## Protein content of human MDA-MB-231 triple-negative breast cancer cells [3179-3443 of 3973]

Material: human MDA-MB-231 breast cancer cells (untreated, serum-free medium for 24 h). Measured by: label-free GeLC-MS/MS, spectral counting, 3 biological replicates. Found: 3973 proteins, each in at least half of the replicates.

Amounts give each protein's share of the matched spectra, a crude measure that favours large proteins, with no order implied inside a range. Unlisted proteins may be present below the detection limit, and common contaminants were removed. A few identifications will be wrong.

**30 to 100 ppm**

| Gene | Protein name |
| --- | --- |
| AARS2 | Alanine--tRNA ligase, mitochondrial |
| ABCC4 | ATP-binding cassette sub-family C member 4 |
| ABHD16A | Phosphatidylserine lipase ABHD16A |
| ACADS | Short-chain specific acyl-CoA dehydrogenase, mitochondrial |
| AFAP1/AFAP1L1 | Actin filament-associated protein 1 |
| AGAP3 | Arf-GAP with GTPase, ANK repeat and PH domain-containing protein 3 |
| AKT1S1 | Proline-rich AKT1 substrate 1 |
| ALAD | Delta-aminolevulinic acid dehydratase |
| AMOTL2 | Angiomotin-like protein 2 |
| ANAPC4 | Anaphase-promoting complex subunit 4 |
| APOL2 | Apolipoprotein L2 |
| ARFGAP3 | ADP-ribosylation factor GTPase-activating protein 3 |
| ARFRP1 | ADP-ribosylation factor-related protein 1 |
| ARL6IP6 | ADP-ribosylation factor-like protein 6-interacting protein 6 |
| ARMC1 | Armadillo repeat-containing protein 1 |
| ARMC6 | Armadillo repeat-containing protein 6 |
| ARMC9 | LisH domain-containing protein ARMC9 |
| ARRB1 | Beta-arrestin-1 |
| ATAD1 | Outer mitochondrial transmembrane helix translocase |
| ATL2 | Atlastin-2 |
| ATP6V1H | V-type proton ATPase subunit H |
| BRD3 | Bromodomain-containing protein 3 |
| BRI3BP | BRI3-binding protein |
| C1orf52 | UPF0690 protein C1orf52 |
| C2orf49 | Ashwin |
| CALB2 | Calretinin |
| CAPN5 | Calpain-5 |
| CCDC86 | Coiled-coil domain-containing protein 86 |
| CCNH | Cyclin-H |
| CDC40 | Pre-mRNA-processing factor 17 |
| CDK12 | Cyclin-dependent kinase 12 |
| CDK7/DCLK3 | Cyclin-dependent kinase 7 |
| CDK9 | Cyclin-dependent kinase 9 |
| CDS2 | Phosphatidate cytidylyltransferase 2 |
| CHAC2 | Glutathione-specific gamma-glutamylcyclotransferase 2 |
| CHCHD4 | Mitochondrial intermembrane space import and assembly protein 40 |
| CHD8/CHD6 | Chromodomain-helicase-DNA-binding protein 8 |
| CHRAC1 | Chromatin accessibility complex protein 1 |
| CLDN3 | Claudin-3 |
| COG7 | Conserved oligomeric Golgi complex subunit 7 |
| COL13A1 | Collagen alpha-1(XIII) chain |
| CPSF2 | Cleavage and polyadenylation specificity factor subunit 2 |
| CRYZL1 | Quinone oxidoreductase-like protein 1 |
| CTCF | Transcriptional repressor CTCF |
| CWC22 | Pre-mRNA-splicing factor CWC22 homolog |
| DDX41 | Probable ATP-dependent RNA helicase DDX41 |
| DHRS7 | Dehydrogenase/reductase SDR family member 7 |
| DNAJC2 | DnaJ homolog subfamily C member 2 |
| DNTTIP1 | Deoxynucleotidyltransferase terminal-interacting protein 1 |
| DOCK1 | Dedicator of cytokinesis protein 1 |
| EBP | 3-beta-hydroxysteroid-Delta(8),Delta(7)-isomerase |
| ECHDC1 | Ethylmalonyl-CoA decarboxylase |
| EGLN1/EGLN3 | Egl nine homolog 1 |
| EIF4E2 | Eukaryotic translation initiation factor 4E type 2 |
| EML3 | Echinoderm microtubule-associated protein-like 3 |
| EPN2 | Epsin-2 |
| ERAL1 | GTPase Era, mitochondrial |
| ETFDH | Electron transfer flavoprotein-ubiquinone oxidoreductase, mitochondrial |
| FBXO30 | F-box only protein 30 |
| FLYWCH2/FLYWCH1 | FLYWCH family member 2 |
| GALNT10/GALNTL6 | Polypeptide N-acetylgalactosaminyltransferase 10 |
| GAMT | Guanidinoacetate N-methyltransferase |
| GBP2 | Guanylate-binding protein 2 |
| GINS3 | DNA replication complex GINS protein PSF3 |
| GNPAT | Dihydroxyacetone phosphate acyltransferase |
| GNPDA2 | Glucosamine-6-phosphate deaminase 2 |
| GOLGA7 | Golgin subfamily A member 7 |
| HCCS | Holocytochrome c-type synthase |
| HDAC3 | Histone deacetylase 3 |
| HDDC2 | 5'-deoxynucleotidase HDDC2 |
| HDHD5 | Haloacid dehalogenase-like hydrolase domain-containing 5 |
| HEATR5B | HEAT repeat-containing protein 5B |
| HGH1 | Protein HGH1 homolog |
| HMGCL/HMGCLL1 | Hydroxymethylglutaryl-CoA lyase, mitochondrial |
| HTRA2/HTRA3 | Serine protease HTRA2, mitochondrial |
| IFNGR1 | Interferon gamma receptor 1 |
| IFT27 | Intraflagellar transport protein 27 homolog |
| IFT74 | Intraflagellar transport protein 74 homolog |
| IGF1R | Insulin-like growth factor 1 receptor |
| INTS10 | Integrator complex subunit 10 |
| INTS13 | Integrator complex subunit 13 |
| IREB2 | Iron-responsive element-binding protein 2 |
| IRS1 | Insulin receptor substrate 1 |
| ISYNA1 | Inositol-3-phosphate synthase 1 |
| ITM2C | Integral membrane protein 2C |
| KAT7/KAT8 | Histone acetyltransferase KAT7 |
| KEAP1 | Kelch-like ECH-associated protein 1 |
| KGD4 | Alpha-ketoglutarate dehydrogenase component 4 |
| KIF11 | Kinesin-like protein KIF11 |
| LGALSL | Galectin-related protein |
| LLGL1 | Lethal(2) giant larvae protein homolog 1 |
| LMAN2L | VIP36-like protein |
| LRCH1 | Leucine-rich repeat and calponin homology domain-containing protein 1 |
| LRCH3 | DISP complex protein LRCH3 |
| LRCH4 | Leucine-rich repeat and calponin homology domain-containing protein 4 |
| LUC7L3 | Luc7-like protein 3 |
| LYPLA2 | Acyl-protein thioesterase 2 |
| MAIP1 | m-AAA protease-interacting protein 1, mitochondrial |
| MAPKAPK3/TSSK3/PRKY/… | MAP kinase-activated protein kinase 3 |
| MED24 | Mediator of RNA polymerase II transcription subunit 24 |
| MED30 | Mediator of RNA polymerase II transcription subunit 30 |
| MEMO1 | Protein MEMO1 |
| METAP1 | Methionine aminopeptidase 1 |
| MINPP1 | Multiple inositol polyphosphate phosphatase 1 |
| MIS12 | Protein MIS12 homolog |
| MRPL22 | Large ribosomal subunit protein uL22m |
| MRPL38 | Large ribosomal subunit protein mL38 |
| MRPL4 | Large ribosomal subunit protein uL4m |
| MRPL44 | Large ribosomal subunit protein mL44 |
| MRPS2 | Small ribosomal subunit protein uS2m |
| MTIF2 | Translation initiation factor IF-2, mitochondrial |
| MYL1/MYL3 | Myosin light chain 1/3, skeletal muscle isoform |
| MYO5A | Unconventional myosin-Va |
| MZT2A | Mitotic-spindle organizing protein 2A |
| NANP | N-acylneuraminate-9-phosphatase |
| NDUFAF3 | NADH dehydrogenase [ubiquinone] 1 alpha subcomplex assembly factor 3 |
| NDUFB5 | NADH dehydrogenase [ubiquinone] 1 beta subcomplex subunit 5, mitochondrial |
| NENF | Neudesin |
| NFATC2 | Nuclear factor of activated T-cells, cytoplasmic 2 |
| NFS1 | Cysteine desulfurase |
| NFU1 | NFU1 iron-sulfur cluster scaffold homolog, mitochondrial |
| NME3 | Nucleoside diphosphate kinase 3 |
| NMNAT1 | Nicotinamide/nicotinic acid mononucleotide adenylyltransferase 1 |
| NOC4L | Nucleolar complex protein 4 homolog |
| NOL9 | Polynucleotide 5'-hydroxyl-kinase NOL9 |
| NOSIP | Nitric oxide synthase-interacting protein |
| NUDT2 | Bis(5'-nucleosyl)-tetraphosphatase [asymmetrical] |
| NVL | Nuclear valosin-containing protein-like |
| ORC3 | Origin recognition complex subunit 3 |
| OSBPL10 | Oxysterol-binding protein-related protein 10 |
| OSBPL11 | Oxysterol-binding protein-related protein 11 |
| OXA1L | Mitochondrial inner membrane protein OXA1L |
| OXR1 | Oxidation resistance protein 1 |
| PARG | Poly(ADP-ribose) glycohydrolase |
| PAXBP1 | PAX3- and PAX7-binding protein 1 |
| PCID2 | PCI domain-containing protein 2 |
| PDP1 | [Pyruvate dehydrogenase [acetyl-transferring]]-phosphatase 1, mitochondrial |
| PELO | Protein pelota homolog |
| PEX19 | Peroxisomal biogenesis factor 19 |
| PFKFB2/PFKFB1 | 6-phosphofructo-2-kinase/fructose-2,6-bisphosphatase 2 |
| PHPT1 | 14 kDa phosphohistidine phosphatase |
| PIGK | GPI-anchor transamidase |
| PIN4 | Peptidyl-prolyl cis-trans isomerase NIMA-interacting 4 |
| PIP4K2A/PIP4K2B | Phosphatidylinositol 5-phosphate 4-kinase type-2 alpha |
| PNKP | Bifunctional polynucleotide phosphatase/kinase |
| POLD3 | DNA polymerase delta subunit 3 |
| POLR1E | DNA-directed RNA polymerase I subunit RPA49 |
| POLR2I | DNA-directed RNA polymerase II subunit RPB9 |
| PRAF2 | PRA1 family protein 2 |
| PRKAB1/PRKAB2 | 5'-AMP-activated protein kinase subunit beta-1 |
| PTER | N-acetyltaurine hydrolase |
| PURA | Transcriptional activator protein Pur-alpha |
| Q6ZSR9 | Uncharacterized protein FLJ45252 |
| QTRT1 | Queuine tRNA-ribosyltransferase catalytic subunit 1 |
| RAB11FIP5 | Rab11 family-interacting protein 5 |
| RAB24 | Ras-related protein Rab-24 |
| RABAC1 | Prenylated Rab acceptor protein 1 |
| RAD23A | UV excision repair protein RAD23 homolog A |
| RAP1A | Ras-related protein Rap-1A |
| RAPH1 | Ras-associated and pleckstrin homology domains-containing protein 1 |
| RBM12B | RNA-binding protein 12B |
| RBMXL1 | RNA binding motif protein, X-linked-like-1 |
| RBPJ/RBPJL | Recombining binding protein suppressor of hairless |
| REEP4 | Receptor expression-enhancing protein 4 |
| REEP5 | Receptor expression-enhancing protein 5 |
| RFC3 | Replication factor C subunit 3 |
| RHOF | Rho-related GTP-binding protein RhoF |
| RICTOR | Rapamycin-insensitive companion of mTOR |
| RIN1 | Ras and Rab interactor 1 |
| RNF31 | E3 ubiquitin-protein ligase RNF31 |
| RPRD1A | Regulation of nuclear pre-mRNA domain-containing protein 1A |
| RPS27L | Ribosomal protein eS27-like |
| SAAL1 | Protein SAAL1 |
| SAP18 | Histone deacetylase complex subunit SAP18 |
| SBF1 | Myotubularin-related protein 5 |
| SCAF4 | SR-related and CTD-associated factor 4 |
| SDF2 | Stromal cell-derived factor 2 |
| SEMA3C | Semaphorin-3C |
| SENP3 | Sentrin-specific protease 3 |
| SETD2 | Histone-lysine N-methyltransferase SETD2 |
| SFSWAP | Splicing factor, suppressor of white-apricot homolog |
| SGPL1 | Sphingosine-1-phosphate lyase 1 |
| SHMT1 | Serine hydroxymethyltransferase, cytosolic |
| SHROOM2 | Protein Shroom2 |
| SIPA1 | Signal-induced proliferation-associated protein 1 |
| SLC35E1 | Solute carrier family 35 member E1 |
| SLC39A14 | Metal cation symporter ZIP14 |
| SLC4A2/SLC4A3 | Anion exchange protein 2 |
| SLC5A3 | Sodium/myo-inositol cotransporter |
| SLC7A1/SLC7A2 | High affinity cationic amino acid transporter 1 |
| SREK1 | Splicing regulatory glutamine/lysine-rich protein 1 |
| STAMBPL1 | AMSH-like protease |
| STEAP3 | Metalloreductase STEAP3 |
| TACSTD2 | Tumor-associated calcium signal transducer 2 |
| TFCP2 | Alpha-globin transcription factor CP2 |
| THG1L | Probable tRNA(His) guanylyltransferase |
| TIMP1 | Metalloproteinase inhibitor 1 |
| TM9SF1 | Transmembrane 9 superfamily member 1 |
| TMED1 | Transmembrane emp24 domain-containing protein 1 |
| TMEM131 | Transmembrane protein 131 |
| TMEM192 | Transmembrane protein 192 |
| TMEM205 | Transmembrane protein 205 |
| TMEM30A/TMEM30B | Cell cycle control protein 50A |
| TNFRSF21 | Tumor necrosis factor receptor superfamily member 21 |
| TNRC6B | Trinucleotide repeat-containing gene 6B protein |
| TPM2 | Tropomyosin beta chain |
| TRIM23 | E3 ubiquitin-protein ligase TRIM23 |
| TSC2 | Tuberin |
| UPP1 | Uridine phosphorylase 1 |
| VTI1B | Vesicle transport through interaction with t-SNAREs homolog 1B |
| WASF2 | Actin-binding protein WASF2 |
| WIZ | Protein Wiz |
| WRAP53 | Telomerase Cajal body protein 1 |
| WRNIP1 | ATPase WRNIP1 |
| ZFAND1 | AN1-type zinc finger protein 1 |
| ZNF281 | Zinc finger protein 281 |

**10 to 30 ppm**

| Symbol | Name |
| --- | --- |
| C6orf120 | UPF0669 protein C6orf120 |
| CENPB | Major centromere autoantigen B |
| CENPV | Centromere protein V |
| CLGN | Calmegin |
| CREB1 | Cyclic AMP-responsive element-binding protein 1 |
| CUL7 | Cullin-7 |
| CYRIA | CYFIP-related Rac1 interactor A |
| DENND10/DENND10P1 | DENN domain-containing protein 10 |
| DNAJA3 | DnaJ homolog subfamily A member 3, mitochondrial |
| EXOC6B | Exocyst complex component 6B |
| GSK3B | Glycogen synthase kinase-3 beta |
| HOMER3/HOMER1 | Homer protein homolog 3 |
| HSPB8 | Heat shock protein beta-8 |
| INPP4B | Inositol polyphosphate 4-phosphatase type II |
| IST1 | IST1 homolog |
| LRRC8E | Volume-regulated anion channel subunit LRRC8E |
| LSM14A | Protein LSM14 homolog A |
| MED18 | Mediator of RNA polymerase II transcription subunit 18 |
| MRPL16 | Large ribosomal subunit protein uL16m |
| MRPL39 | Large ribosomal subunit protein mL39 |
| MSTO1 | Protein misato homolog 1 |
| MTCL2 | Microtubule cross-linking factor 2 |
| MTPAP | Poly(A) RNA polymerase, mitochondrial |
| NDUFC2/NDUFC2-KCTD14 | NADH dehydrogenase [ubiquinone] 1 subunit C2 |
| NUDT14 | Uridine diphosphate glucose pyrophosphatase NUDT14 |
| PDF | Peptide deformylase, mitochondrial |
| PHACTR4 | Phosphatase and actin regulator 4 |
| PHAX | Phosphorylated adapter RNA export protein |
| PPP2R5C | Serine/threonine-protein phosphatase 2A 56 kDa regulatory subunit gamma isoform |
| PPWD1 | Peptidylprolyl isomerase domain and WD repeat-containing protein 1 |
| PRKRA | Interferon-inducible double-stranded RNA-dependent protein kinase activator A |
| RIMOC1 | RAB7A-interacting MON1-CCZ1 complex subunit 1 |
| RPAP1 | RNA polymerase II-associated protein 1 |
| RSRC2 | Arginine/serine-rich coiled-coil protein 2 |
| SAP130 | Histone deacetylase complex subunit SAP130 |
| SMIM20 | Small integral membrane protein 20 |
| SNRNP27 | U4/U6.U5 small nuclear ribonucleoprotein 27 kDa protein |
| SPAG1 | Sperm-associated antigen 1 |
| STRIP1 | Striatin-interacting protein 1 |
| SYNM | Synemin |
| TGFB1I1 | Transforming growth factor beta-1-induced transcript 1 protein |
| TMEM167A | Protein kish-A |
| TMEM256 | Transmembrane protein 256 |
| TOR1A | Torsin-1A |
| TOR1B | Torsin-1B |
| UQCC1 | Ubiquinol-cytochrome c reductase complex assembly factor 1 |
| VMA21 | Vacuolar ATPase assembly integral membrane protein VMA21 |
| VPS37B | Vacuolar protein sorting-associated protein 37B |
| ZNF687 | Zinc finger protein 687 |